Chlorocebus sabaeus HTATIP2 (HIV-1 Tat interactive protein 2)

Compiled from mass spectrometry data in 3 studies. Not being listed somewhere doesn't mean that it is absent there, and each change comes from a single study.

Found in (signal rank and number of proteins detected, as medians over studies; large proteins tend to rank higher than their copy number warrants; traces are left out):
• Vero E6 cells [#2300 of 6100 (1 study)]
• Vero E6 cells (Chlorocebus sabaeus with Severe acute respiratory syndrome coronavirus 2) [#2300 of 5300 (2 studies, 2300 to 2400)]
• COS-7 cells [#2900 of 7900 (1 study)]